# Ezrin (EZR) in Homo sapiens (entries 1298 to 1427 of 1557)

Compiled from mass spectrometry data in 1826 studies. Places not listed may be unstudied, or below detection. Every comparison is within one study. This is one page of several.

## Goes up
* human Calu-3 cells; SARS-CoV-2 infection (24 h) vs mock: 2.4x (n=3)
* chondrocytes freshly isolated from knee cartilage of people with osteoarthritis; high-grade (degraded) vs low-grade (intact) cartilage from the same patients: 1.3x (n=68)
* cerebrospinal fluid from human patients; subarachnoid hemorrhage vs control: 1.5x (n=4)
* differentiated epithelial cells of human colon organoids grown in vitro vs stem cells of human colon organoids grown in vitro; differentiated cells vs stem cells: 1.7x (n=3)
* conditioned medium of human DiFi colorectal cancer cells; 3D bioreactor vs 2D plate culture, exomeres: 4.2x (n=3)
* embryoid bodies differentiated from human HS980 embryonic stem cells vs human HS980 embryonic stem cells; embryoid body differentiation vs undifferentiated stem cells: 2.2x (n=3)
* microdissected parenchymal regions of pancreas from pancreatic ductal adenocarcinoma patients; neoplastic parenchyma vs histologically healthy acinar parenchyma: 2.1x (n=9)
* patient-derived GNS166 glioma stem cells cultured as adherent neural stem cell cultures; 5 µM FRB44 vs untreated: 2x (n=4)
* patient-derived GNS166 glioma stem cells cultured as adherent neural stem cell cultures; 5 µM FRB56 vs untreated: 1.8x (n=4)
* human GSC456 glioblastoma stem cells; YRDC knockdown vs control knockdown, both in high threonine medium: 1.6x (n=4)
* extracellular vesicles from human HEK-293T cells; TSPAN2 overexpression vs CD63 overexpression: 2.1x (n=3)
* human Huh7.5 hepatoma cells transduced with lentivirus; Zika virus infection vs mock, in empty-vector control cells: 1.6x (n=4)
* human Huh7.5 hepatoma cells transduced with lentivirus; dengue virus 2 infection vs mock, in empty-vector control cells: 1.6x (n=5)
* human imBMEP-A immortalized bone marrow erythroid progenitor cells; day 7 vs day 0 of differentiation: 1.9x (n=8)
* induced hepatocytes differentiated from human iPSCs in culture vs human induced pluripotent stem cells; induced hepatocytes vs iPSCs, both control: 2x (n=5)
* human induced pluripotent stem cells 201B7 vs human dermal fibroblasts HDF1388 in culture; iPSC 201B7 vs parental dermal fibroblasts: 2.1x (n=3)
* infrarenal abdominal aorta tissue from human adults; aneurysm tissue without thrombus vs control aorta: 2.1x (n=5)
* human iPSC-derived cardiomyocytes; day 60 vs day 5 of maturation, wild type: 2.3x (n=3)
* human iPSC-derived cardiomyocytes; day 60 vs day 5 of maturation, cTnC D65A mutant: 2.3x (n=3)
* human induced pluripotent stem cells differentiated into keratinocytes in culture; day 17 of differentiation vs day 0: 2.7x (n=5)
* human jejunal enteroids derived from adult stem cells; apical-out suspension culture vs Matrigel culture, both in differentiation medium for 6 days: 2.5x (n=4)
* human K029A melanoma cells; chronic BRAF-inhibitor resistant vs parental, both DMSO-treated: 1.4x (n=3)
* left ventricular myocardial tissue of human adults; aortic valve stenosis vs mitral valve regurgitation: 1.5x (n=17)
* RIPA-soluble protein fraction of human liver tissue; severe alcohol-related hepatitis vs healthy liver: 1.5x (n=11)
* RIPA-insoluble protein fraction of human liver tissue; severe alcohol-related hepatitis vs healthy liver: 4.2x (n=11)
* RIPA-insoluble protein fraction of human liver tissue; severe alcohol-related hepatitis vs alcohol-related cirrhosis: 2.1x (n=11)
* human LNCaP prostate cancer cells grown in 2D culture; apalutamide-resistant vs parental: 2.8x (n=3)
* human LNCaP prostate cancer cells grown as 3D organoids in matrix; bicalutamide-resistant vs parental: 1.7x (n=4)
* human LNCaP prostate cancer cells grown as 3D organoids in matrix; apalutamide-resistant vs parental: 2x (n=4)
* human LNCaP cells grown in charcoal-stripped serum medium; 10 nM R1881 vs ethanol vehicle: 2x (n=3)
* human MCF7 breast cancer cells; long-term estrogen-deprived (LTED) vs parental, both serum-starved and unstimulated: 1.8x (n=3)
* human MCF7 breast cancer cells; tamoxifen-resistant (TAMR) vs parental, both serum-starved and unstimulated: 1.5x (n=3)
* human MCF7 breast cancer cells; long-term estrogen-deprived (LTED) cells in their own estrogen-free medium vs parental cells in normal medium: 1.6x (n=3)
* human MCF7 breast cancer cells; long-term estrogen deprivation vs parental regular medium: 1.6x (n=3)
* serum-free culture medium of human MDA-MB-231 breast cancer cells; palbociclib (7 days) vs DMSO: 1.5x (n=3)
* human MDA-MB-231 triple-negative breast cancer cells; radioresistant vs parental (radiosensitive): 1.8x (n=3)
* mitochondria isolated from COX4I1-knockout human MOLM-13 leukemia cells; wild-type COX4I1 cDNA vs empty vector: 1.4x (n=3)
* hSYN1::dTomato-positive cells FACS-sorted from telencephalic organoids grown from human H9 dual reporter stem cells; day 120 vs day 40 in hSYN1::dTomato+ neurons: 1.7x (n=3)
* human PANC-1 pancreatic cancer cells; RMC-7977 (168 h) vs DMSO: 1.5x (n=3)
* formalin-fixed paraffin-embedded pancreas tissue from people; pancreatic ductal adenocarcinoma vs normal: 1.8x (n=9)
* human ReNcell neural stem cells differentiated into neurons; day 8 vs day 0 of neuronal induction, 2D culture: 1.7x (n=2)
* human ReNcell neural stem cells differentiated into neurons; day 18 vs day 0 of neuronal induction, 2D culture: 1.6x (n=2)
* human ReNcell neural stem cells differentiated into neurons; day 8 vs day 0 of neuronal induction, 3D culture: 1.5x (n=2)
* human ReNcell neural stem cells differentiated into neurons; day 18 vs day 0 of neuronal induction, 3D culture: 1.7x (n=2)
* human RPE1 cells arrested in G1 with palbociclib; palbociclib alone (enlarged) vs palbociclib plus Torin1 for 6 days: 1.3x (n=3)
* saliva of adults with stage III grade C periodontitis; 1 month after non-surgical periodontal treatment vs before treatment: 1.7x (n=10)
* sputum of adults and adolescents; primary ciliary dyskinesia vs cystic fibrosis before therapy: 1.7x (n=29)
* sputum of people with cystic fibrosis; ELX/TEZ/IVA treatment vs baseline before treatment: 1.6x (n=23)
* human SW1222 colorectal cancer cells; hypoxia vs normoxia, both at pH 6.4: 1.6x (n=3)
* human SW1222 colorectal cancer cells; acidic pH 6.4 vs pH 7.4, both in hypoxia: 1.5x (n=3)
* human SW620 colorectal adenocarcinoma cells vs human SW480 colorectal adenocarcinoma cells; SW620 vs SW480 cells: 1.5x (n=3)
* intact dorsal forebrain-enriched telencephalic organoids grown from human H9 embryonic stem cells; day 60 vs day 40: 1.4x (n=3)
* laser-microdissected grey matter of temporal cortex from human post-mortem brain; semantic dementia vs non-demented controls: 2.6x (n=22)
* post-mortem middle temporal lobe grey matter from human donors; early-onset Alzheimer's disease vs age-matched cognitively unimpaired younger controls: 2.1x (n=11)
* post-mortem middle temporal lobe grey matter from human donors; late-onset Alzheimer's disease vs age-matched cognitively unimpaired older controls: 1.7x (n=31)
* culture supernatant of human THP-1 cells; TNF plus cycloheximide (24 h) vs before treatment: 1.5x (n=4)
* extracellular vesicles from human U266 multiple myeloma cells vs extracellular vesicles from human MM.1s multiple myeloma cells; U266 EVs vs MM.1s EVs: 3.4x (n=3)
* laser-microdissected formalin-fixed post-mortem human brain tissue; MS chronic inactive lesion vs control white matter: 3.8x (n=3)

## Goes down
* human 22Rv1 prostate cancer cells vs human RWPE-1 benign prostate epithelial cells; 22Rv1 prostate cancer cells vs benign RWPE-1 cells, both in MEM: 3x (n=3)
* primary human brain astrocytes cultured from healthy cortical tissue; HIV-1 and SARS-CoV-2 co-infection vs mock: 1.4x (n=3)
* primary B cells isolated from human peripheral blood and cultured; EBV infection (2 days) vs uninfected: 1.4x (n=3)
* primary B cells isolated from human peripheral blood and cultured; EBV infection (4 days) vs uninfected: 2x (n=3)
* primary B cells isolated from human peripheral blood and cultured; EBV infection (7 days) vs uninfected: 2x (n=3)
* primary B cells isolated from human peripheral blood and cultured; EBV infection (14 days) vs uninfected: 2x (n=3)
* primary B cells isolated from human peripheral blood and cultured; EBV infection (28 days) vs uninfected: 1.9x (n=3)
* human bone marrow-derived mesenchymal stromal cells expanded in culture; adipogenic differentiation (14 days) vs undifferentiated: 4.4x (n=5)
* human bone marrow reticulocytes vs human circulating reticulocytes isolated from peripheral blood; bone marrow (immature) reticulocytes vs circulating reticulocytes: 2.5x (n=4)
* human BT-549 breast cancer cells vs human MCF-10A breast epithelial cells; BT-549 triple-negative breast cancer cells vs non-tumorigenic MCF-10A cells: 1.7x (n=9)
* human cerebral organoids derived from stem cells; day 25 vs day 0 of differentiation: 1.5x (n=4)
* cortical neurons differentiated from human induced pluripotent stem cells vs neural progenitor cells differentiated from human induced pluripotent stem cells; neurons vs neural progenitor cells: 6.9x (n=6)
* 10-week cortical organoids differentiated from human induced pluripotent stem cells vs human induced pluripotent stem cells (UCLiOO017-A-1 line); cortical organoids (IDMA medium) vs undifferentiated iPSCs: 2.9x (n=3)
* 10-week cortical organoids differentiated from human induced pluripotent stem cells vs human induced pluripotent stem cells (UCLiOO017-A-1 line); cortical organoids (BrainPhys medium) vs undifferentiated iPSCs: 4.4x (n=3)
* normal human dermal fibroblasts cultured in vitro; conversion into adipocyte-like cells vs non-converted fibroblasts: 2.9x (n=6)
* human neural stem cells differentiated in culture for 14 days vs human neural stem cells in culture; 14 days of differentiation (PBS) vs undifferentiated: 3x (n=3)
* embryoid bodies differentiated from human hi12 iPSCs vs human hi12 induced pluripotent stem cells; embryoid bodies vs iPSCs: 1.7x (n=3)
* esophageal biopsies from humans; Barrett's esophagus vs normal esophagus: 2.5x (n=5)
* laser-microdissected epithelial cells from human fallopian tube lesions and high-grade serous carcinoma; STIL vs FOXJ1-negative epithelium: 1.9x (n=8)
* laser-microdissected epithelial cells from human fallopian tube lesions and high-grade serous carcinoma; p53 signature vs FOXJ1-negative epithelium: 1.7x (n=5)
* laser-microdissected epithelial cells from human fallopian tube lesions and high-grade serous carcinoma; invasive carcinoma vs FOXJ1-negative epithelium: 1.8x (n=6)
* culture medium of human HaCaT keratinocytes; V8 protease (24 h) vs vehicle control: 2.3x (n=5)
* human HEK293T cells; cysteine-free medium vs complete medium (24 h): 1.8x (n=4)
* human HT-1080 cells; PSTK knockout vs wild type: 1.5x (n=5)
* human IMR-32 neuroblastoma cells stably transduced with shRNA lentivirus; PHLDA1 silencing vs control shRNA: 1.7x (n=5)
* human hiPSC-derived Ngn2-induced neurons vs human hiPSCs; Ngn2-induced neurons (18 days) vs hiPSCs: 2.4x (n=2)
* H9 human embryonic stem cells differentiating into induced neurons by NGN2 induction; day 2 vs day 0 of neuronal differentiation: 1.3x (n=2)
* H9 human embryonic stem cells differentiating into induced neurons by NGN2 induction; day 4 vs day 0 of neuronal differentiation: 1.5x (n=2)
* H9 human embryonic stem cells differentiating into induced neurons by NGN2 induction; day 6 vs day 0 of neuronal differentiation: 1.5x (n=2)
* H9 human embryonic stem cells differentiating into induced neurons by NGN2 induction; day 8 vs day 0 of neuronal differentiation: 1.7x (n=2)
* human iPSC-derived NGN2-induced glial-free excitatory neurons (igNeurons) differentiated from iPSCs; 9 days of differentiation vs undifferentiated iPSCs: 2.2x (n=3)
* human iPSC-derived NGN2-induced glial-free excitatory neurons (igNeurons) differentiated from iPSCs; day 15 vs day 9 of differentiation: 2.5x (n=3)
* human iPSC-derived NGN2-induced glial-free excitatory neurons (igNeurons) differentiated from iPSCs; day 40 neurons vs undifferentiated iPSCs: 7.6x (n=3)
* human iPSC-derived cells carrying doxycycline-inducible NGN2, cultured feeder-free; day 14 of neuronal induction vs undifferentiated iPSCs: 3.5x (n=3)
* small extracellular vesicles from the supernatant of human iPSC-derived astrocytes; JC polyomavirus infection (day 21) vs mock infection: 1.9x (n=4)
* small extracellular vesicles from the supernatant of human iPSC-derived astrocytes; JC polyomavirus infection (day 28) vs mock infection: 1.8x (n=4)
* small extracellular vesicles from the supernatant of human iPSC-derived astrocytes; TNFα and IL-1β stimulation (14 days) vs unstimulated: 2.4x (n=5)
* human iPSC-derived endothelial cells vs human induced pluripotent stem cells; iPSC-derived endothelial cells (day 21) vs undifferentiated iPSCs: 2.6x (n=3)
* human induced pluripotent stem cells differentiated into keratinocytes in culture; passage 0 vs day 17 of differentiation: 2.6x (n=5)
* human KOLF2.1J iPSCs differentiated into neurons in culture; day 7 of neuronal differentiation vs undifferentiated iPSCs: 1.9x (n=5)
* human KOLF2.1J iPSCs differentiated into neurons in culture; day 10 of neuronal differentiation vs undifferentiated iPSCs: 2.3x (n=5)
* human KOLF2.1J iPSCs differentiated into neurons in culture; day 14 of neuronal differentiation vs undifferentiated iPSCs: 3.8x (n=5)
* human KOLF2.1J iPSCs differentiated into neurons in culture; day 21 of neuronal differentiation vs undifferentiated iPSCs: 8.2x (n=5)
* human KOLF2.1J iPSCs differentiated into neurons in culture; day 28 of neuronal differentiation vs undifferentiated iPSCs: 8.1x (n=5)
* human JMSU1 bladder cancer cells; erdafitinib-resistant vs parental: 1.8x (n=3)
* lysosomes isolated by Lyso-IP from human K562 CRISPRi cells (total lysosomal extract); ATP6V1E1 knockdown vs non-targeting control: 1.4x (n=3)
* adjacent non-tumour kidney tissue from patients with chromophobe renal cell carcinoma; chromophobe renal cell carcinoma tumour vs adjacent healthy kidney tissue: 2.5x (n=10)
* kidney organoids differentiated from human induced pluripotent stem cells; day 34 vs day 22 of differentiation: 2.7x (n=3)
* immortalized human KM155C25 skeletal muscle satellite cells; differentiation day 2 (48 h) vs proliferating myoblasts (day -1): 1.4x (n=3)
* immortalized human KM155C25 skeletal muscle satellite cells; differentiation day 3 (72 h) vs proliferating myoblasts (day -1): 1.7x (n=3)
* immortalized human KM155C25 skeletal muscle satellite cells; differentiation day 4 (96 h) vs proliferating myoblasts (day -1): 1.9x (n=3)
* human LNCaP prostate cancer cells vs human RWPE-1 benign prostate epithelial cells; LNCaP prostate cancer cells vs benign RWPE-1 cells, both in MEM: 5.7x (n=3)
* monocyte-derived myeloid cells from healthy human blood donors vs monocytes from healthy human blood donors; M1 macrophages vs monocytes: 1.5x (n=3)
* human MCF-7 breast cancer cells FACS-sorted from 3D spheroids; co-culture with neural progenitor cells vs spheroids alone: 1.5x (n=4)
* extracellular vesicles secreted by human MOLM-14 acute myeloid leukemia cells; 100 nM crenolanib vs DMSO control: 2.1x (n=3)
* extracellular vesicles secreted by human MOLM-14 acute myeloid leukemia cells; 10 nM crenolanib plus 50 nM HPI-1 vs DMSO control: 1.8x (n=3)
* human iPSC-derived patterned motor neurons; differentiation time point 10 vs time point 1: 4x (n=2)
* primary human myotubes differentiated in culture from skeletal muscle myoblasts in serum-free medium; day 10 vs day 1 of differentiation, without IGF1: 2.1x (n=4)
* primary human myotubes differentiated in culture from skeletal muscle myoblasts in serum-free medium; day 10 vs day 1 of differentiation, with IGF1: 2.3x (n=4)
* 3D neural stem cell spheroids derived from human SBAD2 iPSCs by neural induction vs human SBAD2 induced pluripotent stem cells; day 21 neural stem cells vs day 0 iPSCs: 2.1x (n=5)
* human PaTu-8902 pancreatic cancer cells; 5 uM brequinar (24 h) vs DMSO: 1.7x (n=3)
* human PC3 prostate cancer cells vs human RWPE-1 benign prostate epithelial cells; PC3 prostate cancer cells vs benign RWPE-1 cells, both in MEM: 1.6x (n=3)
* laser-microdissected cells from formalin-fixed prostate tissue of a patient with signet ring cell carcinoma; signet ring carcinoma cells vs non-cancerous epithelial cells: 1.8x (n=3)
* human RWPE-1 benign prostate epithelial cells; KSFM vs MEM culture medium in RWPE-1 cells: 1.5x (n=3)
* stimulated whole saliva pooled from healthy adult volunteers; 0.45 um filtration vs non-processed: 4.4x (n=3)
* stimulated whole saliva pooled from healthy adult volunteers; pasteurization (65 C, 30 min) vs non-processed: 2.8x (n=3)
* full-thickness skin biopsies from leg wounds of healthy older adults; 2 days after wounding vs 1 day after wounding: 1.3x (n=14)
* full-thickness skin biopsies from leg wounds of healthy older adults; 7 days after wounding vs 1 day after wounding: 1.4x (n=14)
* formalin-fixed paraffin-embedded soft tissue sarcoma tumours from patients; synovial sarcoma vs undifferentiated pleomorphic sarcoma: 1.8x (n=8)
* sonicate fluid from arthroplasty components removed at revision surgery from people; periprosthetic joint infection vs non-infectious arthroplasty failure: 2.3x (n=24)
* human pluripotent stem cells differentiating into cerebral organoids; 4 days vs 0 min of differentiation: 1.7x (n=4)
* human pluripotent stem cells differentiating into cerebral organoids; 8 days vs 0 min of differentiation: 1.6x (n=4)